Zymomonas mobilis ZMO1685 – D-3-phosphoglycerate dehydrogenase

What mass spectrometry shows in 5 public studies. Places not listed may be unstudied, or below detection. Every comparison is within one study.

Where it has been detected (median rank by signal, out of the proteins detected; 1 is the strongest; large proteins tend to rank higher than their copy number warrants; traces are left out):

• cultured cells; #210 of 1500 (5 studies, 76 to 410)

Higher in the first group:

• Zymomonas mobilis ZM4 cells grown in rich medium with glucose | aerobic vs anaerobic growth, rich medium, stationary phase | 1.5× (n=3)
• Zymomonas mobilis ZM4 cells grown in minimal medium with glucose vs Zymomonas mobilis ZM4 cells grown in rich medium with glucose | minimal vs rich medium, anaerobic, growth phase | 3.7× (n=3)
• Zymomonas mobilis ZM4 cells grown in minimal medium with glucose vs Zymomonas mobilis ZM4 cells grown in rich medium with glucose | minimal vs rich medium, anaerobic, stationary phase | 3.3× (n=3)
• anaerobic minimal-medium cultures of Zymomonas mobilis ZM4 grown on glucose | 15 mM NH4Cl added for 120 min vs N2-fixing control without ammonium | 1.8× (n=2)

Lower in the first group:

• extracellular fraction (culture supernatant) of Zymomonas mobilis ZM4 expressing Caulobacter crescentus glycosyl hydrolase GH3 | sucrose-adapted growth vs glucose growth | 1.6× (n=3)
• anaerobic minimal-medium cultures of Zymomonas mobilis ZM4 grown on glucose | ammonium-limited shift to N2 fixation (1 h) vs ammonium-replete control at 1 h | 1.6× (n=2)
• Zymomonas mobilis ZM4 cultures grown anaerobically | 25% hydrolysate vs minimal medium | 3.8× (n=3)
• Zymomonas mobilis ZM4 cultures grown anaerobically | 50% hydrolysate vs minimal medium | 4.1× (n=3)
• Zymomonas mobilis ZM4 cultures grown anaerobically | 100% hydrolysate vs minimal medium | 2.2× (n=3)
• Zymomonas mobilis ZM4 cultures grown anaerobically | 0.15 M isobutanol vs untreated minimal medium | 2× (n=4)